# PF3D7_1412900.1 (Ubiquitin-conjugating enzyme E2, putative), Plasmodium falciparum [Q8ILW5]

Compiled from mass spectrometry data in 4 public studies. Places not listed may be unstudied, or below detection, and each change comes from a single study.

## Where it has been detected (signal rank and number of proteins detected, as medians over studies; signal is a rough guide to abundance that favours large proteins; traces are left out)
stage V gametocytes — no. 1500 of 2300 (1 study)
cultured cells — no. 2000 of 3900 (2 studies, 1600 to 2400)
asexual blood stage (Plasmodium falciparum with Homo sapiens) — no. 2600 of 5900 (1 study)
gametocytes — no. 2900 of 4300 (1 study)